rpsK, Small ribosomal subunit protein uS11, Mycobacteroides abscessus [B1MGA1]

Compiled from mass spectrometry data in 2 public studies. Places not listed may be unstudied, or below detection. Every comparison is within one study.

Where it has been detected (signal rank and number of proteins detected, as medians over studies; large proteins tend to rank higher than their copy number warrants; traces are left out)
* cultured cells; no. 17 of 2700 (1 study)

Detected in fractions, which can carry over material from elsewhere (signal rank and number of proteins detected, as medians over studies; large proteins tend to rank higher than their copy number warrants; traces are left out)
* 16HBE14o- cells, microvesicles (Homo sapiens with Mycobacteroides abscessus); no. 76 of 4500 (1 study)
* cultured cells, extracellular vesicles; no. 22 of 89 (1 study)